LOC107945533, ATP synthase subunit O, mitochondrial, Gossypium hirsutum

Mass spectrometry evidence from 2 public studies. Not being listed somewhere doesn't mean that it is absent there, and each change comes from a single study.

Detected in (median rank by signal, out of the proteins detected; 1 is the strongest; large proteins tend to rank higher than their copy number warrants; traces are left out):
- pollen; #160 of 810 (1 study)
- anther; #320 of 3100 (1 study)
- mature pollen; #530 of 4400 (1 study)
- leaf; #530 of 3000 (1 study)
- pollen, binucleate microspore stage; #1200 of 4500 (1 study)
- pollen, tetrad stage; #1300 of 4400 (1 study)
- pollen, uninucleate microspore stage; #1400 of 4400 (1 study)